**Uncharacterized protein (KRT8), Oryctolagus cuniculus [G1SS18]**

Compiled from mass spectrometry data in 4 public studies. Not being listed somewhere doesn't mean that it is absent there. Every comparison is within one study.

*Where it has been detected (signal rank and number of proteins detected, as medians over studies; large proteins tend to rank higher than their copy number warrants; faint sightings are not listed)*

• liver; rank 38 of 800 (2 studies, 33 to 44)
• liver (Oryctolagus cuniculus with Rabbit haemorrhagic disease virus); rank 590 of 1200 (1 study)

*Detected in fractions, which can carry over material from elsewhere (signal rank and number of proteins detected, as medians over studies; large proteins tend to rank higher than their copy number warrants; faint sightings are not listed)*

• sperm, membranes; rank 150 of 680 (1 study)